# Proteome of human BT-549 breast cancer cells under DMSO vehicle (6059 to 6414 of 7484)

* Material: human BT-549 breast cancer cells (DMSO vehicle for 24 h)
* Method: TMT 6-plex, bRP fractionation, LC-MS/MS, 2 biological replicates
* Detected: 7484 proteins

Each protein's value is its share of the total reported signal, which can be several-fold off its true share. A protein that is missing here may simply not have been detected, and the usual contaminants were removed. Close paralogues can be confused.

| gene | protein | amount (ppm) |
| --- | --- | --- |
| THBS4 | Thrombospondin-4 | 16 |
| CMC1 | COX assembly mitochondrial protein homolog | 16 |
| CEP128 | Centrosomal protein of 128 kDa | 16 |
| RFXANK | DNA-binding protein RFXANK | 16 |
| FCGRT | IgG receptor FcRn large subunit p51 | 16 |
| ADD1 | Alpha-adducin | 16 |
| TRIM2 | Tripartite motif-containing protein 2 | 16 |
| IFT52 | Intraflagellar transport protein 52 homolog | 16 |
| CIAO2B | Cytosolic iron-sulfur assembly component 2B | 16 |
| INPP5K | Inositol polyphosphate 5-phosphatase K | 16 |
| CRELD1 | Protein disulfide isomerase CRELD1 | 16 |
| DPH6 | Diphthine--ammonia ligase | 16 |
| SIVA1 | Apoptosis regulatory protein Siva | 16 |
| NOMO1 | BOS complex subunit NOMO1 | 16 |
| SAPCD2 | Suppressor APC domain-containing protein 2 | 16 |
| BRMS1L | Breast cancer metastasis-suppressor 1-like protein | 16 |
| EI24 | Etoposide-induced protein 2.4 homolog | 16 |
| SS18 | Protein SSXT | 16 |
| HDAC8 | Histone deacetylase 8 | 16 |
| TRPM7 | Transient receptor potential cation channel subfamily M member 7 | 16 |
| RMND5A | E3 ubiquitin-protein transferase RMND5A | 16 |
| CENPT | Centromere protein T | 16 |
| STX10 | Syntaxin-10 | 16 |
| SPPL2A | Signal peptide peptidase-like 2A | 16 |
| OXLD1 | Oxidoreductase-like domain-containing protein 1 | 16 |
| PRLR | Prolactin receptor | 16 |
| UBE2E2 | Ubiquitin-conjugating enzyme E2 E2 | 16 |
| SLC7A11 | Cystine/glutamate transporter | 16 |
| SNRPD1 | Small nuclear ribonucleoprotein Sm D1 | 16 |
| MTNAP1 | Mitochondrial nucleoid-associated protein 1 | 16 |
| ANKRD52 | Serine/threonine-protein phosphatase 6 regulatory ankyrin repeat subunit C | 16 |
| CCNA2 | Cyclin-A2 | 16 |
| ASPM | Abnormal spindle-like microcephaly-associated protein | 16 |
| RNF139 | E3 ubiquitin-protein ligase RNF139 | 16 |
| JUNB | Transcription factor JunB | 16 |
| ITFG1 | T-cell immunomodulatory protein | 16 |
| DERL2 | Derlin-2 | 16 |
| UBIAD1 | UbiA prenyltransferase domain-containing protein 1 | 16 |
| RNPC3 | RNA-binding region-containing protein 3 | 16 |
| BCL2L1 | Bcl-2-like protein 1 | 16 |
| TXNL4B | Thioredoxin-like protein 4B | 16 |
| ARHGAP42 | Rho GTPase-activating protein 42 | 16 |
| PSPH | Phosphoserine phosphatase | 16 |
| NUFIP1 | FMR1-interacting protein NUFIP1 | 16 |
| LGALS8 | Galectin-8 | 16 |
| ADSS1 | Adenylosuccinate synthetase isozyme 1 | 16 |
| DNLZ | DNL-type zinc finger protein | 16 |
| NR2C2 | Nuclear receptor subfamily 2 group C member 2 | 16 |
| HMGXB4 | HMG domain-containing protein 4 | 16 |
| RAPGEF2 | Rap guanine nucleotide exchange factor 2 | 16 |
| SZT2 | KICSTOR complex protein SZT2 | 16 |
| ARHGAP26 | Rho GTPase-activating protein 26 | 16 |
| TOMM5 | Mitochondrial import receptor subunit TOM5 homolog | 16 |
| POLR1F | DNA-directed RNA polymerase I subunit RPA43 | 16 |
| RPL39 | Large ribosomal subunit protein eL39 | 16 |
| SOX13 | Transcription factor SOX-13 | 16 |
| MACROD1 | ADP-ribose glycohydrolase MACROD1 | 16 |
| RAVER2 | Ribonucleoprotein PTB-binding 2 | 16 |
| SLC2A6 | Solute carrier family 2, facilitated glucose transporter member 6 | 16 |
| CASP2 | Caspase-2 | 16 |
| E2F4 | Transcription factor E2F4 | 16 |
| LTBR | Tumor necrosis factor receptor superfamily member 3 | 16 |
| CHCHD2P9 | Putative coiled-coil-helix-coiled-coil-helix domain-containing protein CHCHD2P9, mitochondrial | 16 |
| PKMYT1 | Membrane-associated tyrosine- and threonine-specific cdc2-inhibitory kinase | 16 |
| FBXW9 | F-box/WD repeat-containing protein 9 | 15 |
| GAS2L1 | GAS2-like protein 1 | 15 |
| USP40 | Ubiquitin carboxyl-terminal hydrolase 40 | 15 |
| TUBA4A | C9JJQ8_HUMAN Tubulin alpha-4A chain | 15 |
| UBE2B | Ubiquitin-conjugating enzyme E2 B | 15 |
| HPCAL1 | Hippocalcin-like protein 1 | 15 |
| TPCN1 | Two pore channel protein 1 | 15 |
| COMMD6 | COMM domain-containing protein 6 | 15 |
| RAP2C | Ras-related protein Rap-2c | 15 |
| COX16 | Cytochrome c oxidase assembly protein COX16 homolog, mitochondrial | 15 |
| PCDHGB7 | Protocadherin gamma-B7 | 15 |
| FSAF1 | 40S small subunit processome assembly factor 1 | 15 |
| ARL8A | ADP-ribosylation factor-like protein 8A | 15 |
| EN1 | Homeobox protein engrailed-1 | 15 |
| TMEM200B | Transmembrane protein 200B | 15 |
| EFNB3 | Ephrin-B3 | 15 |
| ATPAF2 | ATP synthase mitochondrial F1 complex assembly factor 2 | 15 |
| RP9 | Retinitis pigmentosa 9 protein | 15 |
| CTSC | Dipeptidyl peptidase 1 | 15 |
| SGCE | Epsilon-sarcoglycan | 15 |
| ZZZ3 | ZZ-type zinc finger-containing protein 3 | 15 |
| GNAZ | Guanine nucleotide-binding protein G(z) subunit alpha | 15 |
| EIF4G3 | B1AN89_HUMAN Eukaryotic translation initiation factor 4 gamma 3 | 15 |
| ST7 | Suppressor of tumorigenicity 7 protein | 15 |
| USF2 | Upstream stimulatory factor 2 | 15 |
| ANKRD16 | Ankyrin repeat domain-containing protein 16 | 15 |
| USP3 | Ubiquitin carboxyl-terminal hydrolase 3 | 15 |
| TSPYL2 | Testis-specific Y-encoded-like protein 2 | 15 |
| FAM89B | Leucine repeat adapter protein 25 | 15 |
| ZFAND6 | AN1-type zinc finger protein 6 | 15 |
| EPHB3 | Ephrin type-B receptor 3 | 15 |
| RELB | Transcription factor RelB | 15 |
| PRR3 | Proline-rich protein 3 | 15 |
| HDHD3 | Haloacid dehalogenase-like hydrolase domain-containing protein 3 | 15 |
| GGACT | Gamma-glutamylaminecyclotransferase | 15 |
| ATP11A | Phospholipid-transporting ATPase IH | 15 |
| HGSNAT | Heparan-alpha-glucosaminide N-acetyltransferase | 15 |
| PIKFYVE | 1-phosphatidylinositol 3-phosphate 5-kinase | 15 |
| DZIP3 | E3 ubiquitin-protein ligase DZIP3 | 15 |
| PLEKHG4 | Puratrophin-1 | 15 |
| DERPC | Decreased expression in renal and prostate cancer protein | 15 |
| ARL6IP1 | ADP-ribosylation factor-like protein 6-interacting protein 1 | 15 |
| HOMER1 | Homer protein homolog 1 | 15 |
| ZBTB11 | Zinc finger and BTB domain-containing protein 11 | 15 |
| TARBP2 | RISC-loading complex subunit TARBP2 | 15 |
| FAIM | Fas apoptotic inhibitory molecule 1 | 15 |
| ZNF143 | Zinc finger protein 143 | 15 |
| MTMR10 | Myotubularin-related protein 10 | 15 |
| KLHL12 | Kelch-like protein 12 | 15 |
| RELL1 | RELT-like protein 1 | 15 |
| GATA3 | Trans-acting T-cell-specific transcription factor GATA-3 | 15 |
| TMEM168 | Transmembrane protein 168 | 15 |
| MCL1 | Induced myeloid leukemia cell differentiation protein Mcl-1 | 15 |
| HMGN5 | High mobility group nucleosome-binding domain-containing protein 5 | 15 |
| RHBDF1 | Inactive rhomboid protein 1 | 15 |
| PTRHD1 | Putative peptidyl-tRNA hydrolase PTRHD1 | 15 |
| RPAIN | RPA-interacting protein | 15 |
| POLR2I | DNA-directed RNA polymerase II subunit RPB9 | 15 |
| UBE2F | NEDD8-conjugating enzyme UBE2F | 15 |
| PDE8A | High affinity cAMP-specific and IBMX-insensitive 3',5'-cyclic phosphodiesterase 8A | 15 |
| PRMT6 | Protein arginine N-methyltransferase 6 | 15 |
| TIMM22 | Mitochondrial import inner membrane translocase subunit Tim22 | 15 |
| ZMIZ1 | Zinc finger MIZ domain-containing protein 1 | 15 |
| DHDDS | Dehydrodolichyl diphosphate synthase complex subunit DHDDS | 15 |
| DSCC1 | Sister chromatid cohesion protein DCC1 | 15 |
| SLC31A1 | High affinity copper uptake protein 1 | 15 |
| NCKAP5L | Nck-associated protein 5-like | 15 |
| CHURC1 | Protein Churchill | 15 |
| TLK2 | Serine/threonine-protein kinase tousled-like 2 | 15 |
| PDE4D | 3',5'-cyclic-AMP phosphodiesterase 4D | 15 |
| GON4L | GON-4-like protein | 15 |
| PEX1 | Peroxisomal ATPase PEX1 | 15 |
| NAXD | ATP-dependent (S)-NAD(P)H-hydrate dehydratase | 15 |
| RASSF8 | Ras association domain-containing protein 8 | 15 |
| ULK1 | Serine/threonine-protein kinase ULK1 | 15 |
| SYNGR1 | Synaptogyrin-1 | 15 |
| LENG1 | Leukocyte receptor cluster member 1 | 15 |
| RARA | Retinoic acid receptor alpha | 15 |
| UBA52 | Ubiquitin-ribosomal protein eL40 fusion protein | 15 |
| FPGS | Folylpolyglutamate synthase, mitochondrial | 15 |
| PET100 | Protein PET100 homolog, mitochondrial | 15 |
| PANK3 | Pantothenate kinase 3 | 15 |
| HSF1 | Heat shock factor protein 1 | 14 |
| MCFD2 | Multiple coagulation factor deficiency protein 2 | 14 |
| DESI1 | Desumoylating isopeptidase 1 | 14 |
| NEIL2 | Endonuclease 8-like 2 | 14 |
| ELAC1 | Zinc phosphodiesterase ELAC protein 1 | 14 |
| PODXL2 | Podocalyxin-like protein 2 | 14 |
| UBE2J1 | Ubiquitin-conjugating enzyme E2 J1 | 14 |
| GUF1 | Translation factor GUF1, mitochondrial | 14 |
| PSRC1 | Proline/serine-rich coiled-coil protein 1 | 14 |
| LDOC1 | Protein LDOC1 | 14 |
| MFSD14B | Hippocampus abundant transcript-like protein 1 | 14 |
| DPM3 | Dolichol-phosphate mannosyltransferase subunit 3 | 14 |
| XPA | DNA repair protein complementing XP-A cells | 14 |
| TRABD | TraB domain-containing protein | 14 |
| MCUB | Calcium uniporter regulatory subunit MCUb, mitochondrial | 14 |
| ATP5MC2 | ATP synthase F(0) complex subunit C2, mitochondrial | 14 |
| MACIR | Macrophage immunometabolism regulator | 14 |
| BRD1 | Bromodomain-containing protein 1 | 14 |
| USF1 | Upstream stimulatory factor 1 | 14 |
| NPM3 | Nucleoplasmin-3 | 14 |
| SLC2A4RG | SLC2A4 regulator | 14 |
| MTRF1L | Peptide chain release factor 1-like, mitochondrial | 14 |
| SLC23A2 | Solute carrier family 23 member 2 | 14 |
| MTHFS | 5-formyltetrahydrofolate cyclo-ligase | 14 |
| B4GALT5 | Beta-1,4-galactosyltransferase 5 | 14 |
| TRIM46 | Tripartite motif-containing protein 46 | 14 |
| KLHL21 | Kelch-like protein 21 | 14 |
| PLEKHA4 | Pleckstrin homology domain-containing family A member 4 | 14 |
| NTAQ1 | Protein N-terminal glutamine amidohydrolase | 14 |
| UBN1 | Ubinuclein-1 | 14 |
| SKA3 | Spindle and kinetochore-associated protein 3 | 14 |
| EAF1 | ELL-associated factor 1 | 14 |
| CPTP | Ceramide-1-phosphate transfer protein | 14 |
| COX11 | Cytochrome c oxidase assembly protein COX11, mitochondrial | 14 |
| S100A4 | Protein S100-A4 | 14 |
| APBA2 | Amyloid-beta A4 precursor protein-binding family A member 2 | 14 |
| FAM111A | Serine protease FAM111A | 14 |
| REXO1 | RNA exonuclease 1 homolog | 14 |
| ZC3H3 | Zinc finger CCCH domain-containing protein 3 | 14 |
| ZNF460 | Zinc finger protein 460 | 14 |
| GTF3C6 | General transcription factor 3C polypeptide 6 | 14 |
| ADAT1 | tRNA-specific adenosine deaminase 1 | 14 |
| GALNT11 | Polypeptide N-acetylgalactosaminyltransferase 11 | 14 |
| HAUS3 | HAUS augmin-like complex subunit 3 | 14 |
| SSBP3 | Single-stranded DNA-binding protein 3 | 14 |
| MTG2 | Mitochondrial ribosome-associated GTPase 2 | 14 |
| EMP2 | Epithelial membrane protein 2 | 14 |
| LRIG3 | Leucine-rich repeats and immunoglobulin-like domains protein 3 | 14 |
| MTA3 | Metastasis-associated protein MTA3 | 14 |
| HYI | Putative hydroxypyruvate isomerase | 14 |
| B4GALT4 | Beta-1,4-galactosyltransferase 4 | 14 |
| NKIRAS2 | NF-kappa-B inhibitor-interacting Ras-like protein 2 | 14 |
| SNAPIN | SNARE-associated protein Snapin | 14 |
| DPP7 | Dipeptidyl peptidase 2 | 14 |
| RAB5IF | GEL complex subunit OPTI | 14 |
| DNAJC30 | DnaJ homolog subfamily C member 30, mitochondrial | 14 |
| TYW1 | S-adenosyl-L-methionine-dependent tRNA 4-demethylwyosine synthase TYW1 | 14 |
| MVB12A | Multivesicular body subunit 12A | 14 |
| TULP3 | Tubby-related protein 3 | 14 |
| PNMA2 | Paraneoplastic antigen Ma2 | 14 |
| CUSTOS | Protein CUSTOS | 14 |
| RFLNA | Refilin-A | 14 |
| ISG20L2 | Interferon-stimulated 20 kDa exonuclease-like 2 | 14 |
| ZBTB21 | Zinc finger and BTB domain-containing protein 21 | 14 |
| SDC1 | Syndecan-1 | 14 |
| RETREG3 | Reticulophagy regulator 3 | 14 |
| ATRIP | ATR-interacting protein | 14 |
| SMAD3 | Mothers against decapentaplegic homolog 3 | 14 |
| PLPP3 | Phospholipid phosphatase 3 | 14 |
| TCAF2 | TRPM8 channel-associated factor 2 | 14 |
| ALKBH7 | Alpha-ketoglutarate-dependent dioxygenase alkB homolog 7, mitochondrial | 14 |
| SLC25A19 | Mitochondrial thiamine pyrophosphate carrier | 14 |
| ANAPC16 | Anaphase-promoting complex subunit 16 | 14 |
| FAM219B | Protein FAM219B | 13 |
| PTTG1 | Securin | 13 |
| RECQL4 | ATP-dependent DNA helicase Q4 | 13 |
| ZFP64 | Zinc finger protein 64 | 13 |
| TSPO | Translocator protein | 13 |
| PCDHGA6 | Protocadherin gamma-A6 | 13 |
| SPINDOC | Spindlin interactor and repressor of chromatin-binding protein | 13 |
| KLHDC2 | Kelch domain-containing protein 2 | 13 |
| MBIP | MAP3K12-binding inhibitory protein 1 | 13 |
| PCMTD2 | Protein-L-isoaspartate O-methyltransferase domain-containing protein 2 | 13 |
| SLC5A3 | Sodium/myo-inositol cotransporter | 13 |
| LYSMD3 | LysM and putative peptidoglycan-binding domain-containing protein 3 | 13 |
| DENND1A | DENN domain-containing protein 1A | 13 |
| PATZ1 | POZ-, AT hook-, and zinc finger-containing protein 1 | 13 |
| ANOS1 | Anosmin-1 | 13 |
| DNAL1 | Dynein axonemal light chain 1 | 13 |
| MAMLD1 | Mastermind-like domain-containing protein 1 | 13 |
| S100PBP | S100P-binding protein | 13 |
| HEMK2 | Methyltransferase HEMK2 | 13 |
| TTC12 | Tetratricopeptide repeat protein 12 | 13 |
| CNTROB | Centrobin | 13 |
| TRIM3 | Tripartite motif-containing protein 3 | 13 |
| ASH1L | Histone-lysine N-methyltransferase ASH1L | 13 |
| COL4A6 | Collagen alpha-6(IV) chain | 13 |
| HDAC3 | Histone deacetylase 3 | 13 |
| ELOF1 | Transcription elongation factor 1 homolog | 13 |
| IRS1 | Insulin receptor substrate 1 | 13 |
| MX1 | Interferon-induced GTP-binding protein Mx1 | 13 |
| GEMIN8 | Gem-associated protein 8 | 13 |
| SBF2 | Myotubularin-related protein 13 | 13 |
| KIF22 | Kinesin-like protein KIF22 | 13 |
| ADCY3 | Adenylate cyclase type 3 | 13 |
| TNFRSF21 | Tumor necrosis factor receptor superfamily member 21 | 13 |
| RNF13 | E3 ubiquitin-protein ligase RNF13 | 13 |
| HECTD4 | Probable E3 ubiquitin-protein ligase HECTD4 | 13 |
| TMEM33 | Transmembrane protein 33 | 13 |
| BRK1 | Protein BRICK1 | 13 |
| SLC29A1 | Equilibrative nucleoside transporter 1 | 13 |
| MEAF6 | Chromatin modification-related protein MEAF6 | 13 |
| AKTIP | AKT-interacting protein | 13 |
| RNF10 | E3 ubiquitin-protein ligase RNF10 | 13 |
| CTDSP2 | Carboxy-terminal domain RNA polymerase II polypeptide A small phosphatase 2 | 13 |
| SLC30A9 | Proton-coupled zinc antiporter SLC30A9, mitochondrial | 13 |
| OTUD3 | OTU domain-containing protein 3 | 13 |
| MED22 | Mediator of RNA polymerase II transcription subunit 22 | 13 |
| LIN37 | Protein lin-37 homolog | 13 |
| TONSL | Tonsoku-like protein | 13 |
| PRPF18 | Pre-mRNA-splicing factor 18 | 13 |
| CCNB2 | G2/mitotic-specific cyclin-B2 | 13 |
| AP1AR | AP-1 complex-associated regulatory protein | 13 |
| WHAMM | WASP homolog-associated protein with actin, membranes and microtubules | 13 |
| IFT46 | Intraflagellar transport protein 46 homolog | 13 |
| DHRS13 | Dehydrogenase/reductase SDR family member 13 | 13 |
| TMEM131L | Transmembrane protein 131-like | 13 |
| LARP6 | La-related protein 6 | 13 |
| DHX40 | Probable ATP-dependent RNA helicase DHX40 | 13 |
| TMEM259 | Membralin | 13 |
| BAMBI | BMP and activin membrane-bound inhibitor homolog | 13 |
| HACD2 | Very-long-chain (3R)-3-hydroxyacyl-CoA dehydratase 2 | 13 |
| DLG3 | Disks large homolog 3 | 13 |
| HELB | DNA helicase B | 13 |
| TCF4 | Transcription factor 4 | 13 |
| H7C0S8 | Argininosuccinate lyase | 13 |
| RPP21 | Ribonuclease P protein subunit p21 | 13 |
| KMT2D | Histone-lysine N-methyltransferase 2D | 13 |
| CHURC1-FNTB | H0YHI0_HUMAN Protein CHURC1-FNTB | 13 |
| CYP27A1 | Sterol 26-hydroxylase, mitochondrial | 13 |
| SENP1 | Sentrin-specific protease 1 | 13 |
| ATG14 | Beclin 1-associated autophagy-related key regulator | 13 |
| STC2 | Stanniocalcin-2 | 13 |
| HPS5 | BLOC-2 complex member HPS5 | 13 |
| RAB39A | Ras-related protein Rab-39A | 13 |
| PARL | Presenilin-associated rhomboid-like protein, mitochondrial | 13 |
| HAUS2 | HAUS augmin-like complex subunit 2 | 13 |
| TADA1 | Transcriptional adapter 1 | 13 |
| ALG13 | UDP-N-acetylglucosamine transferase subunit ALG13 | 13 |
| SP100 | Nuclear autoantigen Sp-100 | 13 |
| ZNF185 | Zinc finger protein 185 | 13 |
| GGNBP2 | Gametogenetin-binding protein 2 | 13 |
| ALG8 | Dolichyl pyrophosphate Glc1Man9GlcNAc2 alpha-1,3-glucosyltransferase | 13 |
| PRAG1 | Inactive tyrosine-protein kinase PRAG1 | 13 |
| ICMT | Protein-S-isoprenylcysteine O-methyltransferase | 13 |
| SKP2 | S-phase kinase-associated protein 2 | 13 |
| RYR2 | Ryanodine receptor 2 | 13 |
| SNX33 | Sorting nexin-33 | 13 |
| GLMP | Glycosylated lysosomal membrane protein | 13 |
| NAGLU | Alpha-N-acetylglucosaminidase | 13 |
| SAAL1 | Protein SAAL1 | 13 |
| SRGAP3 | SLIT-ROBO Rho GTPase-activating protein 3 | 13 |
| RANGRF | Ran guanine nucleotide release factor | 13 |
| COL4A5 | Collagen alpha-5(IV) chain | 13 |
| LRP11 | Low-density lipoprotein receptor-related protein 11 | 13 |
| EDEM2 | ER degradation-enhancing alpha-mannosidase-like protein 2 | 13 |
| AMFR | E3 ubiquitin-protein ligase AMFR | 13 |
| GEM | GTP-binding protein GEM | 13 |
| CHTF18 | Chromosome transmission fidelity protein 18 homolog | 13 |
| KAT5 | Histone acetyltransferase KAT5 | 13 |
| PLEKHO2 | Pleckstrin homology domain-containing family O member 2 | 13 |
| VMA21 | Vacuolar ATPase assembly integral membrane protein VMA21 | 13 |
| SLC6A8 | Sodium- and chloride-dependent creatine transporter 1 | 13 |
| FUNDC1 | FUN14 domain-containing protein 1 | 13 |
| PDZD8 | PDZ domain-containing protein 8 | 13 |
| ROR2 | Tyrosine-protein kinase transmembrane receptor ROR2 | 13 |
| EVL | Ena/VASP-like protein | 12 |
| TMBIM1 | Protein lifeguard 3 | 12 |
| ANKS6 | Ankyrin repeat and SAM domain-containing protein 6 | 12 |
| TAF3 | Transcription initiation factor TFIID subunit 3 | 12 |
| PPP2CB | Serine/threonine-protein phosphatase 2A catalytic subunit beta isoform | 12 |
| TEP1 | Telomerase protein component 1 | 12 |
| ITPK1 | Inositol-tetrakisphosphate 1-kinase | 12 |
| RFX7 | DNA-binding protein RFX7 | 12 |
| GSE1 | Genetic suppressor element 1 | 12 |
| FAM111B | Serine protease FAM111B | 12 |
| TTC8 | Tetratricopeptide repeat protein 8 | 12 |
| DSEL | Dermatan-sulfate epimerase-like protein | 12 |
| SECTM1 | Secreted and transmembrane protein 1 | 12 |
| UBE3B | Ubiquitin-protein ligase E3B | 12 |
| PABPC4L | Polyadenylate-binding protein 4-like | 12 |
| SPNS1 | Protein spinster homolog 1 | 12 |
| ZIC2 | Zinc finger protein ZIC 2 | 12 |
| ASXL1 | Polycomb group protein ASXL1 | 12 |
| ARHGEF37 | Rho guanine nucleotide exchange factor 37 | 12 |
| VEZT | Vezatin | 12 |
| DGCR2 | Integral membrane protein DGCR2/IDD | 12 |
| PLXDC1 | Plexin domain-containing protein 1 | 12 |
| EEF1AKMT2 | EEF1A lysine methyltransferase 2 | 12 |
| TRMT13 | tRNA:m(4)X modification enzyme TRM13 homolog | 12 |
| TRAM1 | Translocating chain-associated membrane protein 1 | 12 |
| MAD2L1BP | MAD2L1-binding protein | 12 |
| ARL6IP6 | ADP-ribosylation factor-like protein 6-interacting protein 6 | 12 |
| CHAC2 | Glutathione-specific gamma-glutamylcyclotransferase 2 | 12 |
| GPR89B | Golgi pH regulator B | 12 |
| HIRA | Protein HIRA | 12 |
| UBXN8 | UBX domain-containing protein 8 | 12 |
| AFF1 | AF4/FMR2 family member 1 | 12 |
| MTFR1L | Mitochondrial fission regulator 1-like | 12 |
| FNIP1 | Folliculin-interacting protein 1 | 12 |